**Felis catus GRHPR (Glyoxylate and hydroxypyruvate reductase)**

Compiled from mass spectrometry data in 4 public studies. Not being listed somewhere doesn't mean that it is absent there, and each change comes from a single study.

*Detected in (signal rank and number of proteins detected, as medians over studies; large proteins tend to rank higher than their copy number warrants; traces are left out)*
- skeletal muscle — no. 290 of 2100 (1 study)
- brain — no. 680 of 1300 (1 study)
- renal medulla — no. 940 of 2400 (1 study)
- renal cortex — no. 990 of 2600 (1 study)
- oocytes — no. 1300 of 3200 (1 study)